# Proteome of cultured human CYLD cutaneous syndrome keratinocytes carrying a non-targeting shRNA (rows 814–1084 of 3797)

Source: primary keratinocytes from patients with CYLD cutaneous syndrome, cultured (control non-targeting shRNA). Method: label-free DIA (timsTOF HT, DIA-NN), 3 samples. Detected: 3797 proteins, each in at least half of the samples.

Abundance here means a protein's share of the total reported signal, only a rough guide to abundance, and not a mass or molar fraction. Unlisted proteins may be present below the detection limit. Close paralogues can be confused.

Gene	Protein	Share (%)	Found in
SRM	Spermidine synthase	0.015	3/3
COLGALT1	Procollagen galactosyltransferase 1	0.015	3/3
APRT	Adenine phosphoribosyltransferase	0.015	3/3
ISOC1	Isochorismatase domain-containing protein 1	0.015	3/3
KPNA3	Importin subunit alpha-4	0.015	3/3
NDUFS1	NADH-ubiquinone oxidoreductase 75 kDa subunit, mitochondrial	0.015	3/3
MTCH2	Mitochondrial carrier homolog 2	0.015	3/3
FARSB	Phenylalanine--tRNA ligase beta subunit	0.015	3/3
SRRM2	Serine/arginine repetitive matrix protein 2	0.015	3/3
GCLM	Glutamate--cysteine ligase regulatory subunit	0.015	3/3
CMPK1	UMP-CMP kinase	0.015	3/3
PSPH	Phosphoserine phosphatase	0.015	3/3
SUMO1	Small ubiquitin-related modifier 1	0.015	3/3
LRRC59	Leucine-rich repeat-containing protein 59	0.015	3/3
ERLIN1	Erlin-1	0.015	3/3
SNRNP40	U5 small nuclear ribonucleoprotein 40 kDa protein	0.015	3/3
SLC1A5	Neutral amino acid transporter B(0)	0.015	3/3
BUB3	Mitotic checkpoint protein BUB3	0.015	3/3
ARHGAP1	Rho GTPase-activating protein 1	0.015	3/3
SUB1	Activated RNA polymerase II transcriptional coactivator p15	0.015	3/3
EFHD2	EF-hand domain-containing protein D2	0.015	3/3
PPP1R18	Phostensin	0.015	3/3
MAT2B	Methionine adenosyltransferase 2 subunit beta	0.015	3/3
SERPINB8	Serpin B8	0.015	3/3
PSMD4	26S proteasome non-ATPase regulatory subunit 4	0.015	3/3
GLRX3	Glutaredoxin-3	0.015	3/3
CIRBP	Cold-inducible RNA-binding protein	0.015	3/3
RPS6KA1	Ribosomal protein S6 kinase alpha-1	0.015	3/3
CSE1L	Exportin-2	0.015	3/3
JUP	Junction plakoglobin	0.015	3/3
PSMB5	Proteasome subunit beta type-5	0.015	3/3
SVIL	Supervillin	0.015	3/3
EIF3L	Eukaryotic translation initiation factor 3 subunit L	0.015	3/3
EPS8L2	Epidermal growth factor receptor kinase substrate 8-like protein 2	0.015	3/3
SNX1	Sorting nexin-1	0.014	3/3
RBM39	RNA-binding protein 39	0.014	3/3
SF1	Splicing factor 1	0.014	3/3
CYP1B1	Cytochrome P450 1B1	0.014	3/3
USP5	Ubiquitin carboxyl-terminal hydrolase 5	0.014	3/3
POM121C/POM121	Nuclear envelope pore membrane protein POM 121C	0.014	3/3
IGFBP5	Insulin-like growth factor-binding protein 5	0.014	3/3
F11R	Junctional adhesion molecule A	0.014	3/3
API5	Apoptosis inhibitor 5	0.014	3/3
KTN1	Kinectin	0.014	3/3
RABL3	Rab-like protein 3	0.014	3/3
TJP1	Tight junction protein 1	0.014	3/3
ATP5MF	ATP synthase F(0) complex subunit f, mitochondrial	0.014	3/3
PKN2	Serine/threonine-protein kinase N2	0.014	3/3
APEH	Acylamino-acid-releasing enzyme	0.014	3/3
TYMP	Thymidine phosphorylase	0.014	3/3
PRKDC	DNA-dependent protein kinase catalytic subunit	0.014	3/3
SEC61B	Protein transport protein Sec61 subunit beta	0.014	3/3
FN1	Fibronectin	0.014	3/3
TOMM40	Mitochondrial import receptor subunit TOM40 homolog	0.014	3/3
RPN2	Dolichyl-diphosphooligosaccharide--protein glycosyltransferase subunit 2	0.014	3/3
CORO1B	Coronin-1B	0.014	3/3
STAT3	Signal transducer and activator of transcription 3	0.014	3/3
GATD3	Glutamine amidotransferase-like class 1 domain-containing protein 3, mitochondrial	0.014	3/3
CSNK2A1	Casein kinase II subunit alpha	0.014	3/3
OXSR1	Serine/threonine-protein kinase OSR1	0.014	3/3
SF3B3	Splicing factor 3B subunit 3	0.014	3/3
FAF2	FAS-associated factor 2	0.014	3/3
KPNA1	Importin subunit alpha-5	0.014	3/3
SARNP	SAP domain-containing ribonucleoprotein	0.014	3/3
RANBP1	Ran-specific GTPase-activating protein	0.014	3/3
BCLAF1	Bcl-2-associated transcription factor 1	0.014	3/3
AFG3L2	Mitochondrial inner membrane m-AAA protease component AFG3L2	0.014	3/3
AKR7A2	Aflatoxin B1 aldehyde reductase member 2	0.014	3/3
SRSF4	Serine/arginine-rich splicing factor 4	0.014	3/3
DCPS	m7GpppX diphosphatase	0.014	3/3
PXN	Paxillin	0.014	3/3
PHLDB1	Pleckstrin homology-like domain family B member 1	0.014	3/3
SRP14	Signal recognition particle 14 kDa protein	0.014	3/3
UQCRC2	Cytochrome b-c1 complex subunit 2, mitochondrial	0.014	3/3
EGFR	Epidermal growth factor receptor	0.014	3/3
NPEPPS	Puromycin-sensitive aminopeptidase	0.014	3/3
HIBCH	3-hydroxyisobutyryl-CoA hydrolase, mitochondrial	0.014	3/3
QARS1	Glutamine--tRNA ligase	0.014	3/3
ATP1B1	Sodium/potassium-transporting ATPase subunit beta-1	0.014	3/3
RAB14	Ras-related protein Rab-14	0.014	3/3
PML	Protein PML	0.014	3/3
IGFBP7	Insulin-like growth factor-binding protein 7	0.014	3/3
TP53I11	Tumor protein p53-inducible protein 11	0.014	3/3
MRPL3	Large ribosomal subunit protein uL3m	0.014	3/3
EIF3C	Eukaryotic translation initiation factor 3 subunit C	0.014	3/3
HNRNPUL1	Heterogeneous nuclear ribonucleoprotein U-like protein 1	0.013	3/3
EIF2S2	Eukaryotic translation initiation factor 2 subunit 2	0.013	3/3
PDXK	Pyridoxal kinase	0.013	3/3
SRRM1	Serine/arginine repetitive matrix protein 1	0.013	3/3
GDI1	Rab GDP dissociation inhibitor alpha	0.013	3/3
MTCH1	Mitochondrial carrier homolog 1	0.013	3/3
ACADM	Medium-chain specific acyl-CoA dehydrogenase, mitochondrial	0.013	3/3
MAGOHB	Protein mago nashi homolog 2	0.013	3/3
PTPN1	Tyrosine-protein phosphatase non-receptor type 1	0.013	3/3
PALM2AKAP2	PALM2-AKAP2 fusion protein	0.013	3/3
PEPD	Xaa-Pro dipeptidase	0.013	3/3
MOGS	Mannosyl-oligosaccharide glucosidase	0.013	3/3
HP1BP3	Heterochromatin protein 1-binding protein 3	0.013	3/3
NUDT19	Acyl-coenzyme A diphosphatase NUDT19	0.013	3/3
TMEM109	Voltage-gated monoatomic cation channel TMEM109	0.013	3/3
AP3D1	AP-3 complex subunit delta-1	0.013	3/3
PLBD2	Putative phospholipase B-like 2	0.013	3/3
GJA1	Gap junction alpha-1 protein	0.013	3/3
MAP7D1	MAP7 domain-containing protein 1	0.013	3/3
AP1S1	AP-1 complex subunit sigma-1A	0.013	3/3
MESD	LRP chaperone MESD	0.013	3/3
MTDH	Protein LYRIC	0.013	3/3
DNM2	Dynamin-2	0.013	3/3
NDUFA13	NADH dehydrogenase [ubiquinone] 1 alpha subcomplex subunit 13	0.013	3/3
RPL26L1	Ribosomal protein uL24-like	0.013	3/3
WASL	Actin nucleation-promoting factor WASL	0.013	2/3
PMVK	Phosphomevalonate kinase	0.013	3/3
RRAS	Ras-related protein R-Ras	0.013	3/3
CAPZA2	F-actin-capping protein subunit alpha-2	0.013	3/3
UGGT1	UDP-glucose:glycoprotein glucosyltransferase 1	0.013	3/3
ABCF2	ATP-binding cassette sub-family F member 2	0.013	3/3
NACA	Nascent polypeptide-associated complex subunit alpha, muscle-specific form	0.013	3/3
VPS4B	Vacuolar protein sorting-associated protein 4B	0.013	3/3
CSNK1A1	Casein kinase I isoform alpha	0.013	3/3
EIF3E	Eukaryotic translation initiation factor 3 subunit E	0.013	3/3
CCDC6	Coiled-coil domain-containing protein 6	0.013	3/3
EIF5	Eukaryotic translation initiation factor 5	0.013	3/3
ATAD3A	ATPase family AAA domain-containing protein 3A	0.013	3/3
CUL1	Cullin-1	0.013	3/3
FAM120A	Constitutive coactivator of PPAR-gamma-like protein 1	0.013	3/3
U2AF1	Splicing factor U2AF 35 kDa subunit	0.013	3/3
BRIX1	Ribosome biogenesis protein BRX1 homolog	0.013	3/3
HDGFL2	Hepatoma-derived growth factor-related protein 2	0.013	3/3
ATP2B4	Plasma membrane calcium-transporting ATPase 4	0.013	3/3
RPL22L1	Ribosomal protein eL22-like	0.013	3/3
GPNMB	Transmembrane glycoprotein NMB	0.013	3/3
ABI1	Abl interactor 1	0.013	3/3
TJP2	Tight junction protein 2	0.013	3/3
CACYBP	Calcyclin-binding protein	0.013	3/3
PSME3IP1	PSME3-interacting protein	0.013	2/3
PNP	Purine nucleoside phosphorylase	0.013	3/3
EIF1AY/EIF1AX	Eukaryotic translation initiation factor 1A, Y-chromosomal	0.013	3/3
RSL1D1	Ribosomal L1 domain-containing protein 1	0.013	3/3
SBDS	Ribosome maturation protein SBDS	0.013	3/3
CNP	2',3'-cyclic-nucleotide 3'-phosphodiesterase	0.013	3/3
MYBBP1A	Myb-binding protein 1A	0.013	3/3
PSEN1	Presenilin-1	0.013	3/3
LIMS1	LIM and senescent cell antigen-like-containing domain protein 1	0.013	3/3
SHMT1	Serine hydroxymethyltransferase, cytosolic	0.012	3/3
FUBP1	Far upstream element-binding protein 1	0.012	3/3
NANS	N-acetylneuraminate-9-phosphate synthase	0.012	3/3
UBXN4	UBX domain-containing protein 4	0.012	3/3
TMEM165	Putative divalent cation/proton antiporter TMEM165	0.012	3/3
SNX2	Sorting nexin-2	0.012	3/3
AHNAK2	Protein AHNAK2	0.012	3/3
SLIRP	SRA stem-loop-interacting RNA-binding protein, mitochondrial	0.012	3/3
GIPC1	PDZ domain-containing protein GIPC1	0.012	3/3
PAK2	Serine/threonine-protein kinase PAK 2	0.012	3/3
GET3	ATPase GET3	0.012	3/3
SSR4	Translocon-associated protein subunit delta	0.012	3/3
UNC45A	Protein unc-45 homolog A	0.012	3/3
PMM2	Phosphomannomutase 2	0.012	3/3
AGL	Glycogen debranching enzyme	0.012	3/3
OCIAD1	OCIA domain-containing protein 1	0.012	3/3
PAFAH1B1	Platelet-activating factor acetylhydrolase IB subunit beta	0.012	3/3
SNRNP200	U5 small nuclear ribonucleoprotein 200 kDa helicase	0.012	3/3
FOXK1	Forkhead box protein K1	0.012	3/3
DHRS4	Dehydrogenase/reductase SDR family member 4	0.012	3/3
LYN	Tyrosine-protein kinase Lyn	0.012	3/3
AHSA1	Activator of 90 kDa heat shock protein ATPase homolog 1	0.012	3/3
CLIP1	CAP-Gly domain-containing linker protein 1	0.012	3/3
SRPRB	Signal recognition particle receptor subunit beta	0.012	3/3
NDRG1	Protein NDRG1	0.012	3/3
DIAPH1	Protein diaphanous homolog 1	0.012	3/3
DNAJA2	DnaJ homolog subfamily A member 2	0.012	3/3
PCMT1	Protein-L-isoaspartate(D-aspartate) O-methyltransferase	0.012	3/3
NIT2	Omega-amidase NIT2	0.012	3/3
SNRNP70	U1 small nuclear ribonucleoprotein 70 kDa	0.012	3/3
GSTA1	Glutathione S-transferase A1	0.012	3/3
AK1	Adenylate kinase isoenzyme 1	0.012	3/3
SDHA	Succinate dehydrogenase [ubiquinone] flavoprotein subunit, mitochondrial	0.012	3/3
MYO6	Unconventional myosin-VI	0.012	3/3
PSMD5	26S proteasome non-ATPase regulatory subunit 5	0.012	3/3
EXOC4	Exocyst complex component 4	0.012	3/3
B2M	Beta-2-microglobulin	0.012	3/3
PSME1	Proteasome activator complex subunit 1	0.012	3/3
CDC42BPB	Serine/threonine-protein kinase MRCK beta	0.012	3/3
FILIP1L	Filamin A-interacting protein 1-like	0.012	3/3
CRIP2	Cysteine-rich protein 2	0.012	3/3
OXCT1	Succinyl-CoA:3-ketoacid coenzyme A transferase 1, mitochondrial	0.012	3/3
COX6C	Cytochrome c oxidase subunit 6C	0.012	3/3
AK3	GTP:AMP phosphotransferase AK3, mitochondrial	0.012	3/3
ECHDC1	Ethylmalonyl-CoA decarboxylase	0.012	3/3
QDPR	Dihydropteridine reductase	0.012	3/3
PPP1R7	Protein phosphatase 1 regulatory subunit 7	0.012	3/3
TBCB	Tubulin-folding cofactor B	0.012	3/3
LARS1	Leucine--tRNA ligase, cytoplasmic	0.012	3/3
SRSF10	Serine/arginine-rich splicing factor 10	0.012	3/3
MCAM	Cell surface glycoprotein MUC18	0.012	3/3
CHMP4B	Charged multivesicular body protein 4b	0.012	3/3
KLC1	Kinesin light chain 1	0.012	3/3
SFXN1	Sideroflexin-1	0.012	3/3
FARSA	Phenylalanine--tRNA ligase alpha subunit	0.012	3/3
CARS1	Cysteine--tRNA ligase, cytoplasmic	0.012	3/3
RETSAT	All-trans-retinol 13,14-reductase	0.012	3/3
CLINT1	Clathrin interactor 1	0.012	3/3
HMGCL	Hydroxymethylglutaryl-CoA lyase, mitochondrial	0.012	3/3
TP53I3	Quinone oxidoreductase PIG3	0.012	3/3
FAM50A	Protein FAM50A	0.012	3/3
PSMC6	26S proteasome regulatory subunit 10B	0.012	3/3
OTUB1	Ubiquitin thioesterase OTUB1	0.012	3/3
LANCL1	Glutathione S-transferase LANCL1	0.012	3/3
SUCLG2	Succinate--CoA ligase [GDP-forming] subunit beta, mitochondrial	0.012	3/3
HSDL2	Hydroxysteroid dehydrogenase-like protein 2	0.012	3/3
PPP3CA	Protein phosphatase 3 catalytic subunit alpha	0.012	3/3
FAM114A1	Protein NOXP20	0.012	3/3
LACTB	Serine beta-lactamase-like protein LACTB, mitochondrial	0.012	3/3
ATP6V1D	V-type proton ATPase subunit D	0.012	3/3
CIAPIN1	Anamorsin	0.011	3/3
GSDME	Gasdermin-E	0.011	3/3
TTC1	Tetratricopeptide repeat protein 1	0.011	3/3
TWF1	Twinfilin-1	0.011	3/3
PIP4K2C	Phosphatidylinositol 5-phosphate 4-kinase type-2 gamma	0.011	3/3
MACF1	Microtubule-actin cross-linking factor 1, isoforms 1/2/3/4/5	0.011	3/3
TPP1	Tripeptidyl-peptidase 1	0.011	3/3
ITGA6	Integrin alpha-6	0.011	3/3
DPP3	Dipeptidyl peptidase 3	0.011	3/3
FUS	RNA-binding protein FUS	0.011	3/3
UBE2L3	Ubiquitin-conjugating enzyme E2 L3	0.011	3/3
COPB1	Coatomer subunit beta	0.011	3/3
LONP1	Lon protease homolog, mitochondrial	0.011	3/3
TBCA	Tubulin-specific chaperone A	0.011	3/3
EDF1	Endothelial differentiation-related factor 1	0.011	3/3
PSME2	Proteasome activator complex subunit 2	0.011	3/3
ASNS	Asparagine synthetase [glutamine-hydrolyzing]	0.011	3/3
TNC	Tenascin	0.011	3/3
SNX6	Sorting nexin-6	0.011	3/3
ACO1	Cytoplasmic aconitate hydratase	0.011	3/3
RAB21	Ras-related protein Rab-21	0.011	3/3
GBP2	Guanylate-binding protein 2	0.011	3/3
MOB1B	MOB kinase activator 1B	0.011	3/3
DYNC1LI2	Cytoplasmic dynein 1 light intermediate chain 2	0.011	3/3
CASP3	Caspase-3	0.011	3/3
DARS1	Aspartate--tRNA ligase, cytoplasmic	0.011	3/3
VPS26A	Vacuolar protein sorting-associated protein 26A	0.011	3/3
SPCS2	Signal peptidase complex subunit 2	0.011	3/3
DDT	D-dopachrome decarboxylase	0.011	3/3
PTK7	Inactive tyrosine-protein kinase 7	0.011	3/3
U2AF2	Splicing factor U2AF 65 kDa subunit	0.011	3/3
NQO1	NAD(P)H dehydrogenase [quinone] 1	0.011	3/3
PCYT2	Ethanolamine-phosphate cytidylyltransferase	0.011	3/3
NASP	Nuclear autoantigenic sperm protein	0.011	3/3
PGRMC2	Membrane-associated progesterone receptor component 2	0.011	3/3
MICALL1	MICAL-like protein 1	0.011	3/3
PRMT1	Protein arginine N-methyltransferase 1	0.011	3/3
YTHDF2	YTH domain-containing family protein 2	0.011	3/3
LMOD1	Leiomodin-1	0.011	3/3
EHD1	EH domain-containing protein 1	0.011	3/3
VAMP3	Vesicle-associated membrane protein 3	0.011	3/3
ROCK2	Rho-associated protein kinase 2	0.011	3/3
LRPAP1	Alpha-2-macroglobulin receptor-associated protein	0.011	3/3
FERMT2	Fermitin family homolog 2	0.011	3/3
UCHL3	Ubiquitin carboxyl-terminal hydrolase isozyme L3	0.011	3/3
IDH3A	Isocitrate dehydrogenase [NAD] subunit alpha, mitochondrial	0.011	3/3
ATP6V1G1	V-type proton ATPase subunit G 1	0.011	3/3
TOR1AIP1	Torsin-1A-interacting protein 1	0.011	3/3
SUN2	SUN domain-containing protein 2	0.011	3/3
EPHX1	Epoxide hydrolase 1	0.011	3/3
CALM1/CALM2/CALM3	Calmodulin-1	0.011	3/3
PSAT1	Phosphoserine aminotransferase	0.011	3/3
ASAH1	Acid ceramidase	0.011	3/3
ANP32B	Acidic leucine-rich nuclear phosphoprotein 32 family member B	0.011	3/3
SF3B1	Splicing factor 3B subunit 1	0.011	3/3
MARS1	Methionine--tRNA ligase, cytoplasmic	0.011	3/3
ILK	Scaffold protein ILK	0.011	3/3
TNS4	Tensin-4	0.011	3/3